== Bilirubin ==

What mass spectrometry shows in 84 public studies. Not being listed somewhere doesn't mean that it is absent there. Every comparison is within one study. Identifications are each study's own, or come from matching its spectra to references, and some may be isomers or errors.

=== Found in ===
  blood plasma (Homo sapiens): 29 studies
  blood serum (Homo sapiens): 11 studies
  feces (Homo sapiens): 6 studies
  blood plasma (Mus musculus): 6 studies
  blood serum (Mus musculus): 5 studies
  cecal contents (Mus musculus): 3 studies
  feces (Mus musculus): 3 studies
  feces (microbial community with Homo sapiens): 3 studies
  cerebrospinal fluid (Homo sapiens): 2 studies
  blood plasma (Rattus norvegicus): 2 studies
  blood serum (Canis lupus familiaris): 1 study
  MDCK cells (Canis lupus familiaris): 1 study
  larva (Danio rerio): 1 study
  blood serum (Homo sapiens with Plasmodium falciparum): 1 study
  liver (Homo sapiens): 1 study
  platelets (Homo sapiens): 1 study
  breast milk (Homo sapiens): 1 study
  blood (Homo sapiens): 1 study
  thyroid (Homo sapiens): 1 study
  amniotic fluid (Homo sapiens): 1 study
  blood plasma (Macaca mulatta): 1 study
  cecal contents (Mus musculus with Clostridioides difficile): 1 study
  kidney cortex (Mus musculus): 1 study
  skeletal muscle (Mus musculus): 1 study
  soft tissue sarcoma (Mus musculus): 1 study
  blood plasma (Mus musculus with Plasmodium chabaudi): 1 study
  duodenum (Mus musculus): 1 study
  cecum (Mus musculus with Escherichia coli): 1 study
  cecum (Mus musculus): 1 study
  lung (Mus musculus): 1 study
  cultured kidney cells (Mus musculus): 1 study
  heart (Mus musculus): 1 study
  liver (Mus musculus): 1 study
  colon mucosa (Mus musculus): 1 study
  proximal small intestine contents (Mus musculus): 1 study
  mid small intestine contents (Mus musculus): 1 study
  distal small intestine contents (Mus musculus): 1 study
  colon contents (Mus musculus): 1 study
  cerebral cortex (Mus musculus): 1 study
  right ventricle (Rattus norvegicus): 1 study
  blood serum (Rattus norvegicus): 1 study
  heart (Rattus norvegicus): 1 study
  spleen (Rattus norvegicus): 1 study
  liver (Rattus norvegicus): 1 study
  white adipose tissue (Rattus norvegicus): 1 study
  lung (Rattus norvegicus): 1 study
  feces (microbial community with Mus musculus): 1 study

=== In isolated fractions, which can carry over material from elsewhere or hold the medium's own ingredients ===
  culture medium (Homo sapiens): 1 study

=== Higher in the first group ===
  stage 1 breast cancer vs healthy controls, in blood plasma of women with breast cancer vs blood plasma of women: 2.4x (n=19)
  stage 4 breast cancer vs healthy controls, in blood plasma of women with breast cancer vs blood plasma of women: 2.4x (n=23)
  Plasmodium chabaudi infection vs uninfected, in plasma of female NZO/HILtJ mice: 34x (n=10)
  Dp16 vs wild type, in plasma of adult mice: 2.2x (n=10)
  Plasmodium falciparum malaria vs before infection, in serum of children: 3x (n=99)
  Ift88 knockout vs Ift88 rescue, in mouse Ift88-null kidney cells: 1.8x (n=6)
  exclusive enteral nutrition diet vs omnivore diet, in stool of healthy adult volunteers: 3.7x (n=10)
  iron dextran infusion vs saline infusion, in feces of mice: 2.7x (n=27)
  age 2 months vs birth, in feces of infants and young children: 5.9x (n=40)
  age 6 months vs birth, in feces of infants and young children: 2.7x (n=40)
  specific pathogen free microbiota vs germ-free, in feces of adult male C57BL/6 mice: 2.9x (n=6)
  4 °C without agitation vs 22 °C with agitation, day 14 of storage, in donated human platelet concentrates in plasma: 4.1x (n=8)
  monocrotaline with vehicle vs control, in right ventricular free wall of adult male rats: 3.3x (n=10)

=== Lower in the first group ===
  high-fat eucaloric diet (one month) vs before the diet, in fasting blood plasma of normal weight premenopausal women: 3.1x (n=18)
  week 4 vs week 1 after diagnosis, in stool of people with primary Clostridioides difficile infection: 2.9x (n=36)
  age 24 months vs birth, in feces of infants and young children: 2.8x (n=40)
  day 14 vs day 3 post-infection, in galea homogenate supernatant from C57BL/6J mice with S. aureus craniotomy infection: 2.9x (n=5)
  SC144 vs vehicle, both in monocrotaline rats, in right ventricular free wall of adult male rats: 3.1x (n=10)

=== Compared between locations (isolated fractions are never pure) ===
  galea vs brain, day 3 post-infection, in Mus musculus tissue homogenate supernatant: 4.8x lower (n=5)